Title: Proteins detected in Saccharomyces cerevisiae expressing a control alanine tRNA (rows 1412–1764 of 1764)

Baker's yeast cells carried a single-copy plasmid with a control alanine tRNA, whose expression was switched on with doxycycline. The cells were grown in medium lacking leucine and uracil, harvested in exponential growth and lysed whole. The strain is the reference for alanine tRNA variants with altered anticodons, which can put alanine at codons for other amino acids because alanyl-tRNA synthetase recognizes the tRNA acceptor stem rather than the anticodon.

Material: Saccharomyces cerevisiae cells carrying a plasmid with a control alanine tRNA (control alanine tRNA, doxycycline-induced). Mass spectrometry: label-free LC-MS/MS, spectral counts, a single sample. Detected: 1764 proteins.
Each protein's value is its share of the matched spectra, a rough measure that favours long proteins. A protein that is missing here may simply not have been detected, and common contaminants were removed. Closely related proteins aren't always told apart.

* SQS1, Protein SQS1 [P53866] [0.022%]
* ALG9, Alpha-1,2-mannosyltransferase ALG9 [P53868] [0.022%]
* VHT1, Vitamin H transporter [P53241] [0.022%]
* CHO1, CDP-diacylglycerol--serine O-phosphatidyltransferase [P08456] [0.016%]
* YPQ2, Vacuolar arginine/histidine antiporter YPQ2 [Q06328] [0.016%]
* RPL36A, Large ribosomal subunit protein eL36A [P05745] [0.016%]
* CDC37, Hsp90 co-chaperone Cdc37 [P06101] [0.016%]
* SPT2, Protein SPT2 [P06843] [0.016%]
* ERG12, Mevalonate kinase [P07277] [0.016%]
* HXT3, Low-affinity glucose transporter HXT3 [P32466] [0.016%]
* FCY2, Purine-cytosine permease FCY2 [P17064] [0.016%]
* RPL42A, Large ribosomal subunit protein eL42A [P0CX27] [0.016%]
* SNF4, 5'-AMP-activated protein kinase subunit gamma [P12904] [0.016%]
* SEC63, Protein translocation protein SEC63 [P14906] [0.016%]
* SEC11, Signal peptidase complex catalytic subunit SEC11 [P15367] [0.016%]
* RNA1, Ran GTPase-activating protein 1 [P11745] [0.016%]
* BNA5, Kynureninase [Q05979] [0.016%]
* MPD2, Protein disulfide isomerase MPD2 [Q99316] [0.016%]
* YOL057W, Probable dipeptidyl peptidase 3 [Q08225] [0.016%]
* MSC6, Meiotic sister-chromatid recombination protein 6, mitochondrial [Q08818] [0.016%]
* RAX1, Bud site selection protein RAX1 [Q08760] [0.016%]
* HRK1, Serine/threonine-protein kinase HRK1 [Q08732] [0.016%]
* RPN8, 26S proteasome regulatory subunit RPN8 [Q08723] [0.016%]
* CLP1, mRNA cleavage and polyadenylation factor CLP1 [Q08685] [0.016%]
* GYP1, GTPase-activating protein GYP1 [Q08484] [0.016%]
* ALR1, Magnesium transporter ALR1 [Q08269] [0.016%]
* BRX1, Ribosome biogenesis protein BRX1 [Q08235] [0.016%]
* LAM6, Membrane-anchored lipid-binding protein LAM6 [Q08001] [0.016%]
* NHA1, Na(+)/H(+) antiporter [Q99271] [0.016%]
* GRC3, Polynucleotide 5'-hydroxyl-kinase GRC3 [Q07845] [0.016%]
* VPS36, Vacuolar protein-sorting-associated protein 36 [Q06696] [0.016%]
* UBX5, UBX domain-containing protein 5 [Q06682] [0.016%]
* RRP15, Ribosomal RNA-processing protein 15 [Q06511] [0.016%]
* COG4, Conserved oligomeric Golgi complex subunit 4 [Q06096] [0.016%]
* MRPL51, Large ribosomal subunit protein mL43 [Q06090] [0.016%]
* CLC1, Clathrin light chain [P17891] [0.016%]
* SML1, Ribonucleotide reductase inhibitor protein SML1 [Q04964] [0.016%]
* SNX3, Sorting nexin-3 [Q08826] [0.016%]
* PCL8, PHO85 cyclin-8 [Q08966] [0.016%]
* MMT2, Mitochondrial metal transporter 2 [Q08970] [0.016%]
* CUB1, Cu(2+) suppressing and bleomycin sensitive protein 1 [Q08977] [0.016%]
* ECM3, Protein ECM3 [Q99252] [0.016%]
* DUF1, DUB-associated factor 1 [Q99247] [0.016%]
* YOS9, Protein OS-9 homolog [Q99220] [0.016%]
* HAA1, Transcriptional activator HAA1 [Q12753] [0.016%]
* PAA1, Polyamine N-acetyltransferase 1 [Q12447] [0.016%]
* TRM13, tRNA:m(4)X modification enzyme TRM13 [Q12383] [0.016%]
* UTP23, rRNA-processing protein UTP23 [Q12339] [0.016%]
* HAL9, Halotolerance protein 9 [Q12180] [0.016%]
* CHS5, Chitin biosynthesis protein CHS5 [Q12114] [0.016%]
* RTK1, Probable serine/threonine-protein kinase RTK1 [Q12100] [0.016%]
* YDL157C, Uncharacterized protein YDL157C, mitochondrial [Q12082] [0.016%]
* NUR1, Nuclear rim protein 1 [Q12066] [0.016%]
* SRO7, Lethal(2) giant larvae protein homolog SRO7 [Q12038] [0.016%]
* DSC3, DSC E3 ubiquitin ligase complex subunit 3 [Q12015] [0.016%]
* TRM8, tRNA (guanine-N(7)-)-methyltransferase [Q12009] [0.016%]
* PFA4, Palmitoyltransferase PFA4 [Q12006] [0.016%]
* TFB4, General transcription and DNA repair factor IIH subunit TFB4 [Q12004] [0.016%]
* CBF1, Centromere-binding protein 1 [P17106] [0.016%]
* YFR018C, Uncharacterized protein YFR018C [P43599] [0.016%]
* STE4, Guanine nucleotide-binding protein subunit beta [P18851] [0.016%]
* PHO86, Inorganic phosphate transporter PHO86 [P46956] [0.016%]
* EFR3, Protein EFR3 [Q03653] [0.016%]
* COF1, Cofilin [Q03048] [0.016%]
* FDC1, Ferulic acid decarboxylase 1 [Q03034] [0.016%]
* RPS15, Small ribosomal subunit protein uS19 [Q01855] [0.016%]
* BET4, Geranylgeranyl transferase type-2 subunit alpha [Q00618] [0.016%]
* HDA1, Histone deacetylase HDA1 [P53973] [0.016%]
* YNL035C, Uncharacterized WD repeat-containing protein YNL035C [P53962] [0.016%]
* ARP5, Actin-related protein 5 [P53946] [0.016%]
* UBP10, Ubiquitin carboxyl-terminal hydrolase 10 [P53874] [0.016%]
* ARE2, Sterol O-acyltransferase 2 [P53629] [0.016%]
* RET3, Coatomer subunit zeta [P53600] [0.016%]
* VSB1, Vacuolar basic amino acid transporter VSB1 [P53273] [0.016%]
* YGR117C, Uncharacterized protein YGR117C [P53270] [0.016%]
* TWF1, Twinfilin-1 [P53250] [0.016%]
* ORM1, Protein ORM1 [P53224] [0.016%]
* SOL1, 6-phosphogluconolactonase-like protein 1 [P50278] [0.016%]
* RNR4, Ribonucleoside-diphosphate reductase small chain 2 [P49723] [0.016%]
* TOM22, Mitochondrial import receptor subunit TOM22 [P49334] [0.016%]
* COQ5, 2-methoxy-6-polyprenyl-1,4-benzoquinol methylase, mitochondrial [P49017] [0.016%]
* ALD2, Aldehyde dehydrogenase [NAD(P)+] 1 [P47771] [0.016%]
* MTC1, Maintenance of telomere capping protein 1 [P47018] [0.016%]
* TRM82, tRNA (guanine-N(7)-)-methyltransferase non-catalytic subunit TRM82 [Q03774] [0.016%]
* DFG5, Mannan endo-1,6-alpha-mannosidase DFG5 [Q05031] [0.016%]
* HCR1, Eukaryotic translation initiation factor 3 subunit J [Q05775] [0.016%]
* FCY1, Cytosine deaminase [Q12178] [0.016%]
* TMN2, Transmembrane 9 superfamily member 2 [Q04562] [0.016%]
* YDL085C-A, SERF-like protein YDL085C-A [Q3E7B7] [0.016%]
* VMA9, V-type proton ATPase subunit e [Q3E7B6] [0.016%]
* SEC39, Protein transport protein SEC39 [Q12745] [0.016%]
* RRD2, Serine/threonine-protein phosphatase 2A activator 2 [Q12461] [0.016%]
* POM34, Nucleoporin POM34 [Q12445] [0.016%]
* TAF3, Transcription initiation factor TFIID subunit 3 [Q12297] [0.016%]
* RBD2, Rhomboid-type serine protease 2 [Q12270] [0.016%]
* RKI1, Ribose-5-phosphate isomerase [Q12189] [0.016%]
* SGT2, Small glutamine-rich tetratricopeptide repeat-containing protein 2 [Q12118] [0.016%]
* SFH1, Chromatin structure-remodeling complex subunit SFH1 [Q06168] [0.016%]
* VPS68, Vacuolar protein sorting-associated protein 68 [Q12016] [0.016%]
* NBR9, Endonuclease NBR9 [Q08954] [0.016%]
* ALE1, Lysophospholipid acyltransferase [Q08548] [0.016%]
* MDM38, Mitochondrial distribution and morphology protein 38 [Q08179] [0.016%]
* MEU1, S-methyl-5'-thioadenosine phosphorylase [Q07938] [0.016%]
* TPO1, Polyamine transporter 1 [Q07824] [0.016%]
* PUF3, mRNA-binding protein PUF3 [Q07807] [0.016%]
* PSR1, Phosphatase PSR1 [Q07800] [0.016%]
* POS5, NADH kinase POS5, mitochondrial [Q06892] [0.016%]
* PMT4, Dolichyl-phosphate-mannose--protein mannosyltransferase 4 [P46971] [0.016%]
* SCD6, Protein SCD6 [P45978] [0.016%]
* PHO13, 4-nitrophenylphosphatase [P19881] [0.016%]
* CKB1, Casein kinase II subunit beta [P43639] [0.016%]
* CCL1, Cyclin CCL1 [P37366] [0.016%]
* NAT2, Putative N-terminal acetyltransferase 2 [P37293] [0.016%]
* GMH1, Protein GMH1 [P36125] [0.016%]
* EBP2, rRNA-processing protein EBP2 [P36049] [0.016%]
* EAP1, Protein EAP1 [P36041] [0.016%]
* PTH2, Peptidyl-tRNA hydrolase 2 [P34222] [0.016%]
* YBL055C, Deoxyribonuclease Tat-D [P34220] [0.016%]
* NPL4, Nuclear protein localization protein 4 [P33755] [0.016%]
* MFT1, THO complex subunit MFT1 [P33441] [0.016%]
* ORC2, Origin recognition complex subunit 2 [P32833] [0.016%]
* NUP2, Nucleoporin NUP2 [P32499] [0.016%]
* ERG2, C-8 sterol isomerase ERG2 [P32352] [0.016%]
* CWH43, Protein CWH43 [P25618] [0.016%]
* SIS1, Protein SIS1 [P25294] [0.016%]
* HYP2, Eukaryotic translation initiation factor 5A-1 [P23301] [0.016%]
* RPB10, DNA-directed RNA polymerases I, II, and III subunit RPABC5 [P22139] [0.016%]
* PRE10, Probable proteasome subunit alpha type-7 [P21242] [0.016%]
* SAG1, Alpha-agglutinin [P20840] [0.016%]
* SAR1, Small COPII coat GTPase SAR1 [P20606] [0.016%]
* RPO26, DNA-directed RNA polymerases I, II, and III subunit RPABC2 [P20435] [0.016%]
* FPR1, FK506-binding protein 1 [P20081] [0.016%]
* AHP1, Peroxiredoxin AHP1 [P38013] [0.016%]
* ETR1, Enoyl-[acyl-carrier-protein] reductase, mitochondrial [P38071] [0.016%]
* ARL1, ADP-ribosylation factor-like protein 1 [P38116] [0.016%]
* THO1, Protein THO1 [P40040] [0.016%]
* WWM1, WW domain-containing protein WWM1 [P43582] [0.016%]
* BUD27, Bud site selection protein 27 [P43573] [0.016%]
* GLR1, Glutathione reductase [P41921] [0.016%]
* OST1, Dolichyl-diphosphooligosaccharide--protein glycosyltransferase subunit 1 [P41543] [0.016%]
* DJP1, DnaJ-like protein 1 [P40564] [0.016%]
* RPC10, DNA-directed RNA polymerases I, II, and III subunit RPABC4 [P40422] [0.016%]
* TIF34, Eukaryotic translation initiation factor 3 subunit I [P40217] [0.016%]
* COX15, Heme A synthase COX15 [P40086] [0.016%]
* GLE2, mRNA export factor GLE2 [P40066] [0.016%]
* PIC2, Mitochondrial phosphate carrier protein 2 [P40035] [0.016%]
* KTR4, Probable mannosyltransferase KTR4 [P38131] [0.016%]
* ISC1, Inositol phosphosphingolipids phospholipase C [P40015] [0.016%]
* BIM1, Protein BIM1 [P40013] [0.016%]
* HAT2, Histone acetyltransferase type B subunit 2 [P39984] [0.016%]
* UTP9, U3 small nucleolar RNA-associated protein 9 [P38882] [0.016%]
* IKI1, Elongator complex protein 5 [P38874] [0.016%]
* CRP1, Cruciform DNA-recognizing protein 1 [P38845] [0.016%]
* GRE3, NADPH-dependent aldose reductase GRE3 [P38715] [0.016%]
* PHO12, Acid phosphatase PHO12 [P38693] [0.016%]
* YBR096W, Probable thioesterase YBR096W [P38256] [0.016%]
* GTB1, Glucosidase 2 subunit beta [Q04924] [0.016%]
* TAF2, Transcription initiation factor TFIID subunit 2 [P23255] [0.016%]
* YML082W, Putative cystathionine gamma-synthase YML082W [Q04533] [0.016%]
* ERG24, Delta(14)-sterol reductase ERG24 [P32462] [0.016%]
* ABZ1, Aminodeoxychorismate synthase [P37254] [0.016%]
* YKR070W, Mitochondrial hydrolase YKR070W [P36151] [0.016%]
* BET3, Trafficking protein particle complex subunit BET3 [P36149] [0.016%]
* TCD2, tRNA threonylcarbamoyladenosine dehydratase 2 [P36101] [0.016%]
* DCW1, Mannan endo-1,6-alpha-mannosidase DCW1 [P36091] [0.016%]
* YKL075C, Uncharacterized protein YKL075C [P36083] [0.016%]
* CAB3, Coenzyme A biosynthesis protein 3 [P36076] [0.016%]
* AVT3, Vacuolar amino acid transporter 3 [P36062] [0.016%]
* BDF1, Bromodomain-containing factor 1 [P35817] [0.016%]
* RER2, Dehydrodolichyl diphosphate synthase complex subunit RER2 [P35196] [0.016%]
* KTI12, Protein KTI12 [P34253] [0.016%]
* YKL100C, Probable intramembrane protease YKL100C [P34248] [0.016%]
* SRB2, Mediator of RNA polymerase II transcription subunit 20 [P34162] [0.016%]
* YPT7, Ypt/Rab-type GTPase YPT7 [P32939] [0.016%]
* SRP101, Signal recognition particle receptor subunit alpha homolog [P32916] [0.016%]
* MRP4, Small ribosomal subunit protein uS2m [P32902] [0.016%]
* SCT1, Glycerol-3-phosphate O-acyltransferase 1 [P32784] [0.016%]
* ABD1, mRNA cap guanine-N(7) methyltransferase [P32783] [0.016%]
* GLC3, 1,4-alpha-glucan-branching enzyme [P32775] [0.016%]
* RML2, Large ribosomal subunit protein uL2m [P32611] [0.016%]
* NAB2, Nuclear polyadenylated RNA-binding protein NAB2 [P32505] [0.016%]
* MAK5, ATP-dependent RNA helicase MAK5 [P38112] [0.016%]
* LDH1, Lipid droplet hydrolase 1 [P38139] [0.016%]
* BRN1, Condensin complex subunit 2 [P38170] [0.016%]
* ORC6, Origin recognition complex subunit 6 [P38826] [0.016%]
* SMC2, Structural maintenance of chromosomes protein 2 [P38989] [0.016%]
* HAL5, Serine/threonine-protein kinase HAL5 [P38970] [0.016%]
* CKB2, Casein kinase II subunit beta' [P38930] [0.016%]
* MLH1, DNA mismatch repair protein MLH1 [P38920] [0.016%]
* MNL1, ER degradation-enhancing alpha-mannosidase-like protein 1 [P38888] [0.016%]
* AIM46, Altered inheritance of mitochondria protein 46, mitochondrial [P38885] [0.016%]
* YHR127W, Uncharacterized protein YHR127W [P38833] [0.016%]
* LSM12, Protein LSM12 [P38828] [0.016%]
* SET1, Histone-lysine N-methyltransferase, H3 lysine-4 specific [P38827] [0.016%]
* BZZ1, Protein BZZ1 [P38822] [0.016%]
* STU1, Protein STU1 [P38198] [0.016%]
* SBE22, Protein SBE22 [P38814] [0.016%]
* BIG1, Protein BIG1 [P38813] [0.016%]
* PAN5, 2-dehydropantoate 2-reductase [P38787] [0.016%]
* NPR3, Nitrogen permease regulator 3 [P38742] [0.016%]
* MSC7, Putative aldehyde dehydrogenase-like protein YHR039C [P38694] [0.016%]
* SRP68, Signal recognition particle subunit SRP68 [P38687] [0.016%]
* PRS2, Ribose-phosphate pyrophosphokinase 2 [P38620] [0.016%]
* MCX1, ATP-dependent clpX-like chaperone, mitochondrial [P38323] [0.016%]
* SIF2, SIR4-interacting protein SIF2 [P38262] [0.016%]
* HIR2, Protein HIR2 [P32480] [0.016%]
* HEM12, Uroporphyrinogen decarboxylase [P32347] [0.016%]
* NUP60, Nucleoporin NUP60 [P39705] [0.016%]
* NUD1, Protein NUD1 [P32336] [0.016%]
* HPR1, THO complex subunit HPR1 [P17629] [0.016%]
* TPM1, Tropomyosin-1 [P17536] [0.016%]
* OM45, Mitochondrial outer membrane protein OM45 [P16547] [0.016%]
* YAK1, Dual specificity protein kinase YAK1 [P14680] [0.016%]
* PEP5, E3 ubiquitin-protein ligase PEP5 [P12868] [0.016%]
* WHI2, Growth regulation protein [P12611] [0.016%]
* PDR1, Transcription factor PDR1 [P12383] [0.016%]
* HEM13, Oxygen-dependent coproporphyrinogen-III oxidase [P11353] [0.016%]
* PHO2, Regulatory protein PHO2 [P07269] [0.016%]
* CDC21, Thymidylate synthase [P06785] [0.016%]
* RAD52, DNA repair and recombination protein RAD52 [P06778] [0.016%]
* DCD1, Deoxycytidylate deaminase [P06773] [0.016%]
* SIR3, Regulatory protein SIR3 [P06701] [0.016%]
* RAS2, Ras-like protein 2 [P01120] [0.016%]
* YPR089W, Dilute domain-containing protein YPR089W [O13585] [0.016%]
* RPN13, 26S proteasome regulatory subunit RPN13 [O13563] [0.016%]
* PPM2, tRNA wybutosine-synthesizing protein 4 [Q08282] [0.016%]
* INP52, Polyphosphatidylinositol phosphatase INP52 [P50942] [0.016%]
* WHI3, Protein WHI3 [P34761] [0.016%]
* SEC4, Ras-related protein SEC4 [P07560] [0.016%]
* YSC84, Protein YSC84 [P32793] [0.016%]
* COQ1, Hexaprenyl pyrophosphate synthase, mitochondrial [P18900] [0.016%]
* GAL11, Mediator of RNA polymerase II transcription subunit 15 [P19659] [0.016%]
* PRP2, Pre-mRNA-splicing factor ATP-dependent RNA helicase-like protein PRP2 [P20095] [0.016%]
* UGA3, Transcriptional activator protein UGA3 [P26370] [0.016%]
* PRO1, Glutamate 5-kinase [P32264] [0.016%]
* TPD3, Protein phosphatase PP2A regulatory subunit A [P31383] [0.016%]
* PMI40, Mannose-6-phosphate isomerase [P29952] [0.016%]
* RAM2, Protein farnesyltransferase/geranylgeranyltransferase type-1 subunit alpha [P29703] [0.016%]
* RIF1, Telomere length regulator protein RIF1 [P29539] [0.016%]
* BEM1, Bud emergence protein 1 [P29366] [0.016%]
* COQ8, Atypical kinase COQ8, mitochondrial [P27697] [0.016%]
* RFA2, Replication factor A protein 2 [P26754] [0.016%]
* YUR1, Probable mannosyltransferase YUR1 [P26725] [0.016%]
* CTR86, Ataxin-10 homolog [P25355] [0.016%]
* SUI2, Eukaryotic translation initiation factor 2 subunit alpha [P20459] [0.016%]
* PHO84, Inorganic phosphate transporter PHO84 [P25297] [0.016%]
* VPS34, Phosphatidylinositol 3-kinase VPS34 [P22543] [0.016%]
* SLY1, Protein SLY1 [P22213] [0.016%]
* DBF2, Cell cycle protein kinase DBF2 [P22204] [0.016%]
* DAL81, Transcriptional activator protein DAL81 [P21657] [0.016%]
* REB1, DNA-binding protein REB1 [P21538] [0.016%]
* OSM1, Fumarate reductase 2 [P21375] [0.016%]
* CCA1, CCA tRNA nucleotidyltransferase, mitochondrial [P21269] [0.016%]
* CKS1, Cyclin-dependent kinases regulatory subunit [P20486] [0.016%]
* DUN1, DNA damage response protein kinase DUN1 [P39009] [0.016%]
* SWD1, COMPASS component SWD1 [P39706] [0.016%]
* MGR3, Mitochondrial inner membrane i-AAA protease supercomplex subunit MGR3 [Q04472] [0.016%]
* NSA1, Ribosome biogenesis protein NSA1 [P53136] [0.016%]
* KTR6, Mannosyltransferase KTR6 [P54070] [0.016%]
* SUB1, RNA polymerase II transcriptional coactivator SUB1 [P54000] [0.016%]
* ARK1, Actin-regulating kinase 1 [P53974] [0.016%]
* COG6, Conserved oligomeric Golgi complex subunit 6 [P53959] [0.016%]
* YNL095C, Uncharacterized transporter YNL095C [P53932] [0.016%]
* MRPL22, Large ribosomal subunit protein uL22m [P53881] [0.016%]
* PBR1, Uncharacterized oxidoreductase YNL181W [P53878] [0.016%]
* IPI3, Pre-rRNA-processing protein IPI3 [P53877] [0.016%]
* YNL193W, Uncharacterized protein YNL193W [P53870] [0.016%]
* YIF1, Protein transport protein YIF1 [P53845] [0.016%]
* SPC98, Spindle pole body component SPC98 [P53540] [0.016%]
* YAP1802, Clathrin coat assembly protein AP180B [P53309] [0.016%]
* ATF2, Alcohol O-acetyltransferase 2 [P53296] [0.016%]
* MRPS35, Small ribosomal subunit protein mS45 [P53292] [0.016%]
* UTP8, U3 small nucleolar RNA-associated protein 8 [P53276] [0.016%]
* YGR111W, Uncharacterized protein YGR111W [P53265] [0.016%]
* RRP46, Exosome complex component RRP46 [P53256] [0.016%]
* IMO32, Probable alcohol acetyltransferase [P53219] [0.016%]
* YGR017W, Uncharacterized protein YGR017W [P53210] [0.016%]
* PIB2, Glutamine sensor PIB2 [P53191] [0.016%]
* NPY1, NAD-capped RNA hydrolase NPY1 [P53164] [0.016%]
* DID2, Vacuolar protein-sorting-associated protein 46 [P69771] [0.016%]
* CDC55, Protein phosphatase PP2A regulatory subunit B [Q00362] [0.016%]
* APS2, AP-2 complex subunit sigma [Q00381] [0.016%]
* TAF12, SAGA complex/transcription factor TFIID complex subunit TAF12 [Q03761] [0.016%]
* YKU80, ATP-dependent DNA helicase II subunit 2 [Q04437] [0.016%]
* VBA1, Vacuolar basic amino acid transporter 1 [Q04301] [0.016%]
* PDS5, Sister chromatid cohesion protein PDS5 [Q04264] [0.016%]
* TRS120, Trafficking protein particle complex II-specific subunit 120 [Q04183] [0.016%]
* ARO80, Transcriptional activator ARO80 [Q04052] [0.016%]
* SCC2, Sister chromatid cohesion protein 2 [Q04002] [0.016%]
* RSM24, Small ribosomal subunit protein mS35 [Q03976] [0.016%]
* MTC5, Maintenance of telomere capping protein 5 [Q03897] [0.016%]
* GRX3, Monothiol glutaredoxin-3 [Q03835] [0.016%]
* NAB6, RNA-binding protein NAB6 [Q03735] [0.016%]
* CEG1, mRNA-capping enzyme subunit alpha [Q01159] [0.016%]
* YML020W, Uncharacterized protein YML020W [Q03722] [0.016%]
* TRS130, Trafficking protein particle complex II-specific subunit 130 [Q03660] [0.016%]
* STE20, Serine/threonine-protein kinase STE20 [Q03497] [0.016%]
* ERO1, Endoplasmic oxidoreductin-1 [Q03103] [0.016%]
* ATG21, Autophagy-related protein 21 [Q02887] [0.016%]
* ELP4, Elongator complex protein 4 [Q02884] [0.016%]
* NUP100, Nucleoporin NUP100/NSP100 [Q02629] [0.016%]
* RNT1, Ribonuclease 3 [Q02555] [0.016%]
* SED5, Integral membrane protein SED5 [Q01590] [0.016%]
* YGL082W, Uncharacterized protein YGL082W [P53155] [0.016%]
* NUT1, Mediator of RNA polymerase II transcription subunit 5 [P53114] [0.016%]
* ECM1, Shuttling pre-60S factor ECM1 [P39715] [0.016%]
* YGL185C, Putative 2-hydroxyacid dehydrogenase YGL185C [P53100] [0.016%]
* XKS1, Xylulose kinase [P42826] [0.016%]
* TES1, Peroxisomal acyl-coenzyme A thioester hydrolase 1 [P41903] [0.016%]
* TFG2, Transcription initiation factor IIF subunit beta [P41896] [0.016%]
* UFE1, Syntaxin UFE1 [P41834] [0.016%]
* GCD10, tRNA (adenine(58)-N(1))-methyltransferase non-catalytic subunit TRM6 [P41814] [0.016%]
* MPH1, ATP-dependent DNA helicase MPH1 [P40562] [0.016%]
* SNL1, HSP70 co-chaperone SNL1 [P40548] [0.016%]
* HIS6, 1-(5-phosphoribosyl)-5-[(5-phosphoribosylamino)methylideneamino] imidazole-4-carboxamide isomerase [P40545] [0.016%]
* AGE2, ADP-ribosylation factor GTPase-activating protein effector protein 2 [P40529] [0.016%]
* ARC15, Actin-related protein 2/3 complex subunit 5 [P40518] [0.016%]
* LYS12, Homoisocitrate dehydrogenase, mitochondrial [P40495] [0.016%]
* SHQ1, Protein SHQ1 [P40486] [0.016%]
* PRM5, Pheromone-regulated membrane protein 5 [P40476] [0.016%]
* RAD26, DNA repair and recombination protein RAD26 [P40352] [0.016%]
* ALG5, Dolichyl-phosphate beta-glucosyltransferase [P40350] [0.016%]
* LRO1, Phospholipid:diacylglycerol acyltransferase [P40345] [0.016%]
* TGL3, Triacylglycerol lipase 3 [P40308] [0.016%]
* COG3, Conserved oligomeric Golgi complex subunit 3 [P40094] [0.016%]
* AVT6, Vacuolar amino acid transporter 6 [P40074] [0.016%]
* ICP55, Intermediate cleaving peptidase 55 [P40051] [0.016%]
* OAF1, Oleate-activated transcription factor 1 [P39720] [0.016%]
* CIR1, Probable electron transfer flavoprotein subunit beta [P42940] [0.016%]
* LOC1, 60S ribosomal subunit assembly/export protein LOC1 [P43586] [0.016%]
* TRS85, Trafficking protein particle complex III-specific subunit 85 [P46944] [0.016%]
* TAF4, Transcription initiation factor TFIID subunit 4 [P50105] [0.016%]
* MDS3, Negative regulator of sporulation MDS3 [P53094] [0.016%]
* NCS6, Cytoplasmic tRNA 2-thiolation protein 1 [P53088] [0.016%]
* KIP3, Kinesin-like protein KIP3 [P53086] [0.016%]
* SCY1, Protein kinase-like protein SCY1 [P53009] [0.016%]
* AIF1, Apoptosis-inducing factor 1 [P52923] [0.016%]
* PMT5, Dolichyl-phosphate-mannose--protein mannosyltransferase 5 [P52867] [0.016%]
* UBA2, Ubiquitin-activating enzyme E1-like [P52488] [0.016%]
* OCA1, Putative tyrosine-protein phosphatase OCA1 [P50946] [0.016%]
* PSP1, Protein PSP1 [P50896] [0.016%]
* CCH1, Calcium-channel protein CCH1 [P50077] [0.016%]
* SKI6, Exosome complex component SKI6 [P46948] [0.016%]
* BUL1, Ubiquitin ligase-binding protein BUL1 [P48524] [0.016%]
* ASK10, Activator of SKN7 protein 10 [P48361] [0.016%]
* PTK2, Serine/threonine-protein kinase PTK2/STK2 [P47116] [0.016%]
* CPR7, Peptidyl-prolyl cis-trans isomerase CYP7 [P47103] [0.016%]
* IML2, Inclusion body clearance protein IML2 [P47031] [0.016%]
* SSY5, SPS-sensor serine protease component SSY5 [P47002] [0.016%]
* MNN11, Probable alpha-1,6-mannosyltransferase MNN11 [P46985] [0.016%]
* SPC1, Signal peptidase complex subunit 1 [P46965] [0.016%]
* CTK2, CTD kinase subunit beta [P46962] [0.016%]
* VCX1, Vacuolar calcium ion transporter [Q99385] [0.016%]